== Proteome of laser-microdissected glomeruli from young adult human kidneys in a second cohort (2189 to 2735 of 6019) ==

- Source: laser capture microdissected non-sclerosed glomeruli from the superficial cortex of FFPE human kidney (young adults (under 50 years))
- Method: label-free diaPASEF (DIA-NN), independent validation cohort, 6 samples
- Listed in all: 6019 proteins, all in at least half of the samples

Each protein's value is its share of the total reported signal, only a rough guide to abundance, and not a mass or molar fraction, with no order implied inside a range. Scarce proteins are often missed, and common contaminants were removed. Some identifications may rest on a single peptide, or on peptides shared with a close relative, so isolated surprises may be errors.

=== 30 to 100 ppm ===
gene	name
AASDHPPT	L-aminoadipate-semialdehyde dehydrogenase-phosphopantetheinyl transferase
AASS	Alpha-aminoadipic semialdehyde synthase, mitochondrial
ABHD16A	Phosphatidylserine lipase ABHD16A
ACAD8	Isobutyryl-CoA dehydrogenase, mitochondrial
ACAD9	Complex I assembly factor ACAD9, mitochondrial
ACAP2	Arf-GAP with coiled-coil, ANK repeat and PH domain-containing protein 2
ACAT2	Acetyl-CoA acetyltransferase, cytosolic
ACOT13	Acyl-coenzyme A thioesterase 13
ACP2	Lysosomal acid phosphatase
ACSL3	Fatty acid CoA ligase Acsl3
ACSL4	Long-chain-fatty-acid--CoA ligase 4
ACSS3	Acyl-CoA synthetase short-chain family member 3, mitochondrial
ACTL6A	Actin-like protein 6A
ACTR1B	Beta-centractin
ACY3	N-acyl-aromatic-L-amino acid amidohydrolase (carboxylate-forming)
ADAR	Double-stranded RNA-specific adenosine deaminase
ADGRF5	Adhesion G protein-coupled receptor F5
AHCYL2	Adenosylhomocysteinase 3
AHSA1	Activator of 90 kDa heat shock protein ATPase homolog 1
AIDA	Axin interactor, dorsalization-associated protein
AIMP2	Aminoacyl tRNA synthase complex-interacting multifunctional protein 2
ALDH16A1	Aldehyde dehydrogenase family 16 member A1
ALS2CL	ALS2 C-terminal-like protein
AMDHD2	N-acetylglucosamine-6-phosphate deacetylase
AMN	Protein amnionless
AMOTL2	Angiomotin-like protein 2
ANK3	Ankyrin-3
AOC1	Diamine oxidase [copper-containing]
AP3M1	AP-3 complex subunit mu-1
APBA1	Amyloid-beta A4 precursor protein-binding family A member 1
APBB2	Amyloid beta precursor protein binding family B member 2
APP	Amyloid-beta precursor protein
ARFGAP2	ADP-ribosylation factor GTPase-activating protein 2
ARHGAP23	Rho GTPase-activating protein 23
ARHGAP24	Rho GTPase-activating protein 24
ARHGEF15	Rho guanine nucleotide exchange factor 15
ARHGEF2	Rho guanine nucleotide exchange factor 2
ARHGEF37	Rho guanine nucleotide exchange factor 37
ARL1	ADP-ribosylation factor-like protein 1
ARMC8	Armadillo repeat-containing protein 8
ARMCX1	Armadillo repeat-containing X-linked protein 1
ARPP19	cAMP-regulated phosphoprotein 19
ASMTL	Probable bifunctional dTTP/UTP pyrophosphatase/methyltransferase protein
ASPA	Aspartoacylase
ATAD1	Outer mitochondrial transmembrane helix translocase
ATG3	Ubiquitin-like-conjugating enzyme ATG3
ATL3	Atlastin-3
ATP1A2	Sodium/potassium-transporting ATPase subunit alpha-2
ATP2A3	Sarcoplasmic/endoplasmic reticulum calcium ATPase 3
ATP5F1E	ATP synthase F(1) complex subunit epsilon, mitochondrial
ATXN10	Ataxin-10
ATXN2	Ataxin-2
ATXN2L	Ataxin-2-like protein
BACC1	BPTF-associated chromatin complex component 1
BASP1	Brain acid soluble protein 1
BOLA2	BolA-like protein 2
BPNT1	3'(2'),5'-bisphosphate nucleotidase 1
BRCC3	Lys-63-specific deubiquitinase BRCC36
BSG	Basigin
BTD	Biotinidase
BTNL9	Butyrophilin-like protein 9
C1orf226	Uncharacterized protein C1orf226
C1R	Complement C1r subcomponent
C2	Complement C2
CACNA2D1	Voltage-dependent calcium channel subunit alpha-2/delta-1
CACYBP	Calcyclin-binding protein
CAD	Multifunctional protein CAD
CAND2	Cullin-associated NEDD8-dissociated protein 2
CAPRIN1	Caprin-1
CARM1	Histone-arginine methyltransferase CARM1
CAV1	Caveolin-1
CCDC50	Coiled-coil domain-containing protein 50
CCDC93	Coiled-coil domain-containing protein 93
CCN2	CCN family member 2
CCS	Copper chaperone for superoxide dismutase
CCZ1B	Vacuolar fusion protein CCZ1 homolog B
CD34	Hematopoietic progenitor cell antigen CD34
CD93	Complement component C1q receptor
CDIPT	CDP-diacylglycerol--inositol 3-phosphatidyltransferase
CDK5RAP3	CDK5 regulatory subunit-associated protein 3
CDKN2C	Cyclin-dependent kinase 4 inhibitor C
CDV3	Protein CDV3 homolog
CERS2	Ceramide synthase 2
CFI	Complement factor I
CFL2	Cofilin-2
CHID1	Chitinase domain-containing protein 1
CHKB	Choline/ethanolamine kinase
CHMP6	Charged multivesicular body protein 6
CHST13	Carbohydrate sulfotransferase 13
CKAP5	Cytoskeleton-associated protein 5
CLNS1A	Methylosome subunit pICln
CMTM4	CKLF-like MARVEL transmembrane domain-containing protein 4
COA3	Cytochrome c oxidase assembly factor 3 homolog, mitochondrial
COA4	Cytochrome c oxidase assembly factor 4 homolog, mitochondrial
COL15A1	Collagen alpha-1(XV) chain
COL7A1	Collagen alpha-1(VII) chain
COLGALT1	Procollagen galactosyltransferase 1
COMMD2	COMM domain-containing protein 2
COMMD4	COMM domain-containing protein 4
COPS3	COP9 signalosome complex subunit 3
COPS6	COP9 signalosome complex subunit 6
COPS8	COP9 signalosome complex subunit 8
COPZ1	Coatomer subunit zeta-1
COX6A1	Cytochrome c oxidase subunit 6A1, mitochondrial
CPB2	Carboxypeptidase B2
CPM	Carboxypeptidase M
CPSF1	Cleavage and polyadenylation specificity factor subunit 1
CPT2	Carnitine O-palmitoyltransferase 2, mitochondrial
CRTAP	Cartilage-associated protein
CRYAA	Alpha-crystallin A chain
CSK	Tyrosine-protein kinase CSK
CSNK2A2	Casein kinase II subunit alpha'
CST3	Cystatin-C
CTCF	Transcriptional repressor CTCF
CTPS2	CTP synthase 2
CUL4B	Cullin-4B
CYBRD1	Plasma membrane ascorbate-dependent reductase CYBRD1
CYP27A1	Sterol 26-hydroxylase, mitochondrial
CYRIB	CYFIP-related Rac1 interactor B
CYSTM1	Cysteine-rich and transmembrane domain-containing protein 1
D2HGDH	D-2-hydroxyglutarate dehydrogenase, mitochondrial
DAO	D-amino-acid oxidase
DARS2	Aspartate--tRNA ligase, mitochondrial
DBT	Lipoamide acyltransferase component of branched-chain alpha-keto acid dehydrogenase complex, mitochondrial
DCPS	m7GpppX diphosphatase
DCTD	Deoxycytidylate deaminase
DCTN6	Dynactin subunit 6
DDX60	Probable ATP-dependent RNA helicase DDX60
DHRS7	Dehydrogenase/reductase SDR family member 7
DHX30	ATP-dependent RNA helicase DHX30
DIP2A	Disco-interacting protein 2 homolog A
DMGDH	Dimethylglycine dehydrogenase, mitochondrial
DNAJC3	DnaJ homolog subfamily C member 3
DNAJC8	DnaJ homolog subfamily C member 8
DNPH1	5-hydroxymethyl-dUMP N-hydrolase
DOCK5	Dedicator of cytokinesis protein 5
DPT	Dermatopontin
DPY30	Protein dpy-30 homolog
DTYMK	Thymidylate kinase
ECM1	Extracellular matrix protein 1
ECPAS	Proteasome adapter and scaffold protein ECM29
EDF1	Endothelial differentiation-related factor 1
EEF1B2	Elongation factor 1-beta
EFEMP1	EGF-containing fibulin-like extracellular matrix protein 1
EFTUD2	116 kDa U5 small nuclear ribonucleoprotein component
EIF2B1	Translation initiation factor eIF2B subunit alpha
EIF2B3	Translation initiation factor eIF2B subunit gamma
EIF4E	Eukaryotic translation initiation factor 4E
EMC2	ER membrane protein complex subunit 2
ENAH	Protein enabled homolog
ENO2	Gamma-enolase
ENY2	Transcription and mRNA export factor ENY2
EPB41	Protein 4.1
EPB41L1	Band 4.1-like protein 1
EPX	Eosinophil peroxidase
ERBIN	Erbin
ERGIC1	Endoplasmic reticulum-Golgi intermediate compartment protein 1
ETFDH	Electron transfer flavoprotein-ubiquinone oxidoreductase, mitochondrial
EXOC2	Exocyst complex component 2
EXOC5	Exocyst complex component 5
EXOSC3	Exosome complex component RRP40
F13A1	Coagulation factor XIII A chain
FAF1	FAS-associated factor 1
FAM162A	Protein FAM162A
FAM98A	Protein FAM98A
FASN	Fatty acid synthase
FBXO2	F-box only protein 2
FCSK	L-fucose kinase
FKBP15	FK506-binding protein 15
FKBP5	Peptidyl-prolyl cis-trans isomerase FKBP5
FLNC	Filamin-C
FLRT3	Leucine-rich repeat transmembrane protein FLRT3
FN3K	Fructosamine-3-kinase
FNTA	Protein farnesyltransferase/geranylgeranyltransferase type-1 subunit alpha
GATAD2B	Transcriptional repressor p66-beta
GCDH	Glutaryl-CoA dehydrogenase, mitochondrial
GFM1	Elongation factor G, mitochondrial
GHITM	Growth hormone-inducible transmembrane protein
GIMAP7	GTPase IMAP family member 7
GIMAP8	GTPase IMAP family member 8
GLG1	Golgi apparatus protein 1
GLTP	Glycolipid transfer protein
GLUL	Glutamine synthetase
GLYATL1	Glycine N-acyltransferase-like protein 1
GM2A	Ganglioside GM2 activator
GPX4	Phospholipid hydroperoxide glutathione peroxidase GPX4
GRIPAP1	GRIP1-associated protein 1
GRK2	Beta-adrenergic receptor kinase 1
GSTZ1	Maleylacetoacetate isomerase
GUCY1B1	Guanylate cyclase soluble subunit beta-1
GULP1	PTB domain-containing engulfment adapter protein 1
GYS1	Glycogen [starch] synthase, muscle
HCFC1	Host cell factor 1
HDAC6	Protein deacetylase HDAC6
HDDC2	5'-deoxynucleotidase HDDC2
HDHD3	Haloacid dehalogenase-like hydrolase domain-containing protein 3
HERC4	Probable E3 ubiquitin-protein ligase HERC4
HGD	Homogentisate 1,2-dioxygenase
HLA-DPB1	HLA class II histocompatibility antigen, DP beta 1 chain
HLA-E	HLA class I histocompatibility antigen, alpha chain E
HLA-H	Putative HLA class I histocompatibility antigen, alpha chain H
HMGA1	High mobility group protein HMG-I/HMG-Y
HMGN2	Non-histone chromosomal protein HMG-17
HNMT	Histamine N-methyltransferase
HNRNPH2	Heterogeneous nuclear ribonucleoprotein H2
HOGA1	4-hydroxy-2-oxoglutarate aldolase, mitochondrial
HOOK3	Protein Hook homolog 3
HRAS	GTPase HRas
HSD11B2	11-beta-hydroxysteroid dehydrogenase type 2
HSP90B2P	Putative endoplasmin-like protein
HTT	Huntingtin
HYI	Putative hydroxypyruvate isomerase
ICAM2	Intercellular adhesion molecule 2
IDE	Insulin-degrading enzyme
IFT27	Intraflagellar transport protein 27 homolog
IGF2R	Cation-independent mannose-6-phosphate receptor
IGFBP5	Insulin-like growth factor-binding protein 5
IGHD	Immunoglobulin heavy constant delta
IGHV3-72	Immunoglobulin heavy variable 3-72
IGKV2D-24	Probable non-functional immunoglobulin kappa variable 2D-24
IGLV1-51	Immunoglobulin lambda variable 1-51
IGLV3-19	Immunoglobulin lambda variable 3-19
IGLV9-49	Immunoglobulin lambda variable 9-49
IL1RAP	Interleukin-1 receptor accessory protein
ILDR2	Immunoglobulin-like domain-containing receptor 2
IMPA2	Inositol monophosphatase 2
IPO9	Importin-9
IRGQ	Immunity-related GTPase family Q protein
ISOC2	Isochorismatase domain-containing protein 2
ITGA11	Integrin alpha-11
ITGA7	Integrin alpha-7
ITGB4	Integrin beta-4
ITPR1	Inositol 1,4,5-trisphosphate-gated calcium channel ITPR1
JCAD	Junctional cadherin 5-associated protein
KANK4	KN motif and ankyrin repeat domain-containing protein 4
KLC4	Kinesin light chain 4
KLHL42	Kelch-like protein 42
KPNA3	Importin subunit alpha-4
KPNA4	Importin subunit alpha-3
KYAT1	Kynurenine--oxoglutarate transaminase 1
LAD1	Ladinin-1
LARP1	La-related protein 1
LIMS2	LIM and senescent cell antigen-like-containing domain protein 2
LMAN2L	VIP36-like protein
LPCAT2	Lysophosphatidylcholine acyltransferase 2
LRCH1	Leucine-rich repeat and calponin homology domain-containing protein 1
LRRFIP2	Leucine-rich repeat flightless-interacting protein 2
LSM7	U6 snRNA-associated Sm-like protein LSm7
LSR	Lipolysis-stimulated lipoprotein receptor
LTBP1	Latent-transforming growth factor beta-binding protein 1
LUC7L3	Luc7-like protein 3
LYPLAL1	Lysophospholipase-like protein 1
LZTFL1	Leucine zipper transcription factor-like protein 1
MACROD1	ADP-ribose glycohydrolase MACROD1
MAGED2	Melanoma-associated antigen D2
MAGOHB	Protein mago nashi homolog 2
MAP1A	Microtubule-associated protein 1A
MAP2K4	Dual specificity mitogen-activated protein kinase kinase 4
MAPK14	Mitogen-activated protein kinase 14
MAPRE3	Microtubule-associated protein RP/EB family member 3
MARK2	Serine/threonine-protein kinase MARK2
MATN2	Matrilin-2
MBOAT7	Membrane-bound acylglycerophosphatidylinositol O-acyltransferase MBOAT7
MCCC1	Methylcrotonoyl-CoA carboxylase subunit alpha, mitochondrial
ME2	NAD-dependent malic enzyme, mitochondrial
MFAP5	Microfibrillar-associated protein 5
MFSD10	Major facilitator superfamily domain-containing protein 10
MGLL	Monoglyceride lipase
MGP	Matrix Gla protein
MMP9	Matrix metalloproteinase-9
MRE11	Double-strand break repair protein MRE11
MRI1	Methylthioribose-1-phosphate isomerase
MRPL12	Large ribosomal subunit protein bL12m
MRPL17	Large ribosomal subunit protein bL17m
MRPL46	Large ribosomal subunit protein mL46
MRPS23	Small ribosomal subunit protein mS23
MRPS7	Small ribosomal subunit protein uS7m
MRRF	Ribosome-recycling factor, mitochondrial
MSRA	Mitochondrial peptide methionine sulfoxide reductase
MT-ND4	NADH-ubiquinone oxidoreductase chain 4
MT-ND5	NADH-ubiquinone oxidoreductase chain 5
MTCH1	Mitochondrial carrier homolog 1
MTHFS	5-formyltetrahydrofolate cyclo-ligase
MTMR2	Phosphatidylinositol-3,5-bisphosphate 3-phosphatase MTMR2
MTMR6	Phosphatidylinositol-3,5-bisphosphate 3-phosphatase MTMR6
MTSS1	Protein MTSS 1
MTX1	Metaxin-1
MTX2	Metaxin-2
MX2	Interferon-induced GTP-binding protein Mx2
MYL4	Myosin light chain 4
MYO5C	Unconventional myosin-Vc
NAXE	NAD(P)H-hydrate epimerase
NCEH1	Neutral cholesterol ester hydrolase 1
NCOA5	Nuclear receptor coactivator 5
NDNF	Protein NDNF
NDRG3	Protein NDRG3
NDUFA12	NADH dehydrogenase [ubiquinone] 1 alpha subcomplex subunit 12
NDUFA5	NADH dehydrogenase [ubiquinone] 1 alpha subcomplex subunit 5
NDUFS5	NADH dehydrogenase [ubiquinone] iron-sulfur protein 5
NDUFS7	NADH dehydrogenase [ubiquinone] iron-sulfur protein 7, mitochondrial
NEK7	Serine/threonine-protein kinase Nek7
NEO1	Neogenin
NEU1	Sialidase-1
NFIC	Nuclear factor 1 C-type
NFYB	Nuclear transcription factor Y subunit beta
NLRX1	NLR family member X1
NMNAT1	Nicotinamide/nicotinic acid mononucleotide adenylyltransferase 1
NOMO1	BOS complex subunit NOMO1
NOSTRIN	Nostrin
NOTCH3	Neurogenic locus notch homolog protein 3
NRBP1	Nuclear receptor-binding protein
NRP1	Neuropilin-1
NTNG1	Netrin-G1
NUBP1	Cytosolic Fe-S cluster assembly factor NUBP1
NXN	Nucleoredoxin
OAS2	2'-5'-oligoadenylate synthase 2
OCRL	Inositol polyphosphate 5-phosphatase OCRL
OPA1	Dynamin-like GTPase OPA1, mitochondrial
OPTN	Optineurin
OSBP	Oxysterol-binding protein 1
OSBPL10	Oxysterol-binding protein-related protein 10
OSGEP	tRNA N6-adenosine threonylcarbamoyltransferase
PABPC4	Polyadenylate-binding protein 4
PAICS	Bifunctional phosphoribosylaminoimidazole carboxylase/phosphoribosylaminoimidazole succinocarboxamide synthetase
PALMD	Palmdelphin
PAPSS1	Bifunctional 3'-phosphoadenosine 5'-phosphosulfate synthase 1
PARD3	Partitioning defective 3 homolog
PBXIP1	Pre-B-cell leukemia transcription factor-interacting protein 1
PDE12	2',5'-phosphodiesterase 12
PDXDC1	Pyridoxal-dependent decarboxylase domain-containing protein 1
PDZK1IP1	PDZK1-interacting protein 1
PEF1	Peflin
PELO	Protein pelota homolog
PFDN5	Prefoldin subunit 5
PGAM5	Serine/threonine-protein phosphatase PGAM5, mitochondrial
PGGT1B	Geranylgeranyl transferase type-1 subunit beta
PGK2	Phosphoglycerate kinase 2
PGM3	Phosphoacetylglucosamine mutase
PHLDB2	Pleckstrin homology-like domain family B member 2
PIK3C3	Phosphatidylinositol 3-kinase catalytic subunit type 3
PIN1	Peptidyl-prolyl cis-trans isomerase NIMA-interacting 1
PIN4	Peptidyl-prolyl cis-trans isomerase NIMA-interacting 4
PIPOX	Peroxisomal sarcosine oxidase
PKIG	cAMP-dependent protein kinase inhibitor gamma
PKN2	Serine/threonine-protein kinase N2
PLEKHO2	Pleckstrin homology domain-containing family O member 2
PLLP	Plasmolipin
PLP2	Proteolipid protein 2
PLXDC2	Plexin domain-containing protein 2
PMPCB	Mitochondrial-processing peptidase subunit beta
PNMA1	Paraneoplastic antigen Ma1
PNPT1	Polyribonucleotide nucleotidyltransferase 1, mitochondrial
POLDIP3	Polymerase delta-interacting protein 3
POLR2B	DNA-directed RNA polymerase II subunit RPB2
PON1	Serum paraoxonase/arylesterase 1
PPA2	Inorganic pyrophosphatase 2, mitochondrial
PPBP	Platelet basic protein
PPCS	Phosphopantothenate--cysteine ligase
PPFIA1	Liprin-alpha-1
PPL	Periplakin
PPM1A	Protein phosphatase 1A
PPM1N	Probable protein phosphatase 1N
PPP1R18	Phostensin
PPP1R2	Protein phosphatase inhibitor 2
PPP1R21	Protein phosphatase 1 regulatory subunit 21
PPP4C	Serine/threonine-protein phosphatase 4 catalytic subunit
PPP5C	Serine/threonine-protein phosphatase 5
PPP6R3	Serine/threonine-protein phosphatase 6 regulatory subunit 3
PRCP	Lysosomal Pro-X carboxypeptidase
PREB	Guanine nucleotide-exchange factor SEC12
PREP	Prolyl endopeptidase
PRH1	Salivary acidic proline-rich phosphoprotein 1/2
PRKAG1	5'-AMP-activated protein kinase subunit gamma-1
PRKRA	Interferon-inducible double-stranded RNA-dependent protein kinase activator A
PRMT5	Protein arginine N-methyltransferase 5
PRPF6	Pre-mRNA-processing factor 6
PSMD7	26S proteasome non-ATPase regulatory subunit 7
PSME2	Proteasome activator complex subunit 2
PSPH	Phosphoserine phosphatase
PTGFRN	Prostaglandin F2 receptor negative regulator
PTGR3	Prostaglandin reductase 3
PTMA	Prothymosin alpha
PTPRM	Receptor-type tyrosine-protein phosphatase mu
PVR	Poliovirus receptor
QNG1	Queuosine 5'-phosphate N-glycosylase/hydrolase
QPCTL	Glutaminyl-peptide cyclotransferase-like protein
QTRT1	Queuine tRNA-ribosyltransferase catalytic subunit 1
RAB13	Ras-related protein Rab-13
RAB22A	Ras-related protein Rab-22A
RAB23	Ras-related protein Rab-23
RAB4B	Ras-related protein Rab-4B
RAB8B	Ras-related protein Rab-8B
RABGGTA	Geranylgeranyl transferase type-2 subunit alpha
RAE1	mRNA export factor RAE1
RALGAPB	Ral GTPase-activating protein subunit beta
RANBP9	Ran-binding protein 9
RAP1GDS1	Rap1 GTPase-GDP dissociation stimulator 1
RAP2B	Ras-related protein Rap-2b
RAPH1	Ras-associated and pleckstrin homology domains-containing protein 1
RARRES2	Retinoic acid receptor responder protein 2
RBFOX2	RNA binding protein fox-1 homolog 2
RBM17	Splicing factor 45
RBM3	RNA-binding protein 3
RBM42	RNA-binding protein 42
RBP1	Retinol-binding protein 1
RBX1	E3 ubiquitin-protein ligase RBX1
RCC1	Regulator of chromosome condensation
RCC2	Protein RCC2
RDH13	Retinol dehydrogenase 13
RHOT1	Mitochondrial Rho GTPase 1
RNASE2	Non-secretory ribonuclease
RNASE3	Eosinophil cationic protein
RP2	Protein XRP2
RPE	Ribulose-phosphate 3-epimerase
RPL36	Large ribosomal subunit protein eL36
RPL38	Large ribosomal subunit protein eL38
RPS17	Small ribosomal subunit protein eS17
RPS27L	Ribosomal protein eS27-like
RPS6KA1	Ribosomal protein S6 kinase alpha-1
RTCA	RNA 3'-terminal phosphate cyclase
RTN3	Reticulon-3
RUFY1	RUN and FYVE domain-containing protein 1
SAFB	Scaffold attachment factor B1
SAT2	Thialysine N-epsilon-acetyltransferase
SCAMP1	Secretory carrier-associated membrane protein 1
SCAMP2	Secretory carrier-associated membrane protein 2
SCLY	Selenocysteine lyase
SCYL2	SCY1-like protein 2
SEC61B	Protein transport protein Sec61 subunit beta
SELENOH	Selenoprotein H
SEPHS1	Selenide, water dikinase 1
SEPTIN10	Septin-10
SERPINA4	Kallistatin
SERPINB8	Serpin B8
SF1	Splicing factor 1
SHMT2	Serine hydroxymethyltransferase, mitochondrial
SHPK	Sedoheptulokinase
SHROOM4	Protein Shroom4
SIRT5	NAD-dependent protein deacylase sirtuin-5, mitochondrial
SKIC3	Superkiller complex protein 3
SLAIN2	SLAIN motif-containing protein 2
SLC12A4	Solute carrier family 12 member 4
SLC22A8	Organic anion transporter 3
SLC25A20	Mitochondrial carnitine/acylcarnitine carrier protein
SLC27A2	Long-chain fatty acid transport protein 2
SLC27A3	Long-chain fatty acid transport protein 3
SLC6A19	Sodium-dependent neutral amino acid transporter B(0)AT1
SLTM	SAFB-like transcription modulator
SMAP2	Stromal membrane-associated protein 2
SMARCA2	SWI/SNF-related matrix-associated actin-dependent regulator of chromatin subfamily A member 2
SMIM20	Small integral membrane protein 20
SNF8	Vacuolar-sorting protein SNF8
SNW1	SNW domain-containing protein 1
SNX4	Sorting nexin-4
SNX6	Sorting nexin-6
SORT1	Sortilin
SPARC	SPARC
SPART	Spartin
SPG21	Maspardin
SRGAP1	SLIT-ROBO Rho GTPase-activating protein 1
SRP14	Signal recognition particle 14 kDa protein
SRP9	Signal recognition particle 9 kDa protein
SRRT	Serrate RNA effector molecule homolog
SRSF11	Serine/arginine-rich splicing factor 11
STAB1	Stabilin-1
STAU1	Double-stranded RNA-binding protein Staufen homolog 1
STEAP3	Metalloreductase STEAP3
STOML2	Stomatin-like protein 2, mitochondrial
STON1	Stonin-1
STRN4	Striatin-4
STX11	Syntaxin-11
STXBP2	Syntaxin-binding protein 2
STXBP3	Syntaxin-binding protein 3
SUOX	Sulfite oxidase, mitochondrial
SVIL	Supervillin
SYNGR2	Synaptogyrin-2
SYNM	Synemin
TANGO2	Transport and Golgi organization protein 2 homolog
TAOK1	Serine/threonine-protein kinase TAO1
TAOK3	Serine/threonine-protein kinase TAO3
TBC1D13	TBC1 domain family member 13
TBC1D9B	TBC1 domain family member 9B
TBCEL	Tubulin-specific chaperone cofactor E-like protein
TBL2	Transducin beta-like protein 2
TCEAL5	Transcription elongation factor A protein-like 5
TEK	Angiopoietin-1 receptor
TFRC	Transferrin receptor protein 1
TGFBR2	TGF-beta receptor type-2
TIAL1	Nucleolysin TIAR
TIMM10	Mitochondrial import inner membrane translocase subunit Tim10
TIMM13	Mitochondrial import inner membrane translocase subunit Tim13
TIMM44	Mitochondrial import inner membrane translocase subunit TIM44
TIMMDC1	Complex I assembly factor TIMMDC1, mitochondrial
TIPRL	TIP41-like protein
TJP2	Tight junction protein 2
TM7SF2	Delta(14)-sterol reductase TM7SF2
TMCC3	Transmembrane and coiled-coil domain protein 3
TMEM11	Transmembrane protein 11, mitochondrial
TMEM123	Porimin
TMEM192	Transmembrane protein 192
TMEM205	Transmembrane protein 205
TOM1	Target of Myb1 membrane trafficking protein
TOMM70	Mitochondrial import receptor subunit TOM70
TOP2B	DNA topoisomerase 2-beta
TP53BP1	TP53-binding protein 1
TP53I11	Tumor protein p53-inducible protein 11
TRA2A	Transformer-2 protein homolog alpha
TRA2B	Transformer-2 protein homolog beta
TRAPPC12	Trafficking protein particle complex subunit 12
TRIM3	Tripartite motif-containing protein 3
TRNT1	CCA tRNA nucleotidyltransferase 1, mitochondrial
TTC7B	Tetratricopeptide repeat protein 7B
TTLL12	Tubulin--tyrosine ligase-like protein 12
TUBA8	Tubulin alpha-8 chain
TUBG1	Tubulin gamma-1 chain
TXNRD2	Thioredoxin reductase 2, mitochondrial
UACA	Uveal autoantigen with coiled-coil domains and ankyrin repeats
UBA3	NEDD8-activating enzyme E1 catalytic subunit
UBAP2L	Ubiquitin-associated protein 2-like
UBQLN2	Ubiquilin-2
UBXN4	UBX domain-containing protein 4
UBXN6	UBX domain-containing protein 6
UCHL3	Ubiquitin carboxyl-terminal hydrolase isozyme L3
UCHL5	Ubiquitin carboxyl-terminal hydrolase isozyme L5
UMPS	Uridine 5'-monophosphate synthase
UQCRQ	Cytochrome b-c1 complex subunit 8
URM1	Ubiquitin-related modifier 1
UROD	Uroporphyrinogen decarboxylase
USP10	Ubiquitin carboxyl-terminal hydrolase 10
USP12	Ubiquitin carboxyl-terminal hydrolase 12
USP47	Ubiquitin carboxyl-terminal hydrolase 47
VAMP5	Vesicle-associated membrane protein 5
VAV2	Guanine nucleotide exchange factor VAV2
VIPAS39	Spermatogenesis-defective protein 39 homolog
VKORC1	Vitamin K epoxide reductase complex subunit 1
VPS11	Vacuolar protein sorting-associated protein 11 homolog
VPS33B	Vacuolar protein sorting-associated protein 33B
VPS45	Vacuolar protein sorting-associated protein 45
VTI1B	Vesicle transport through interaction with t-SNAREs homolog 1B
WDR77	Methylosome protein WDR77
WFDC12	WAP four-disulfide core domain protein 12
WIPF1	WAS/WASL-interacting protein family member 1
WNK1	Serine/threonine-protein kinase WNK1
XPNPEP2	Xaa-Pro aminopeptidase 2
YARS1	Tyrosine--tRNA ligase, cytoplasmic
YKT6	Synaptobrevin homolog YKT6
ZNF512	Zinc finger protein 512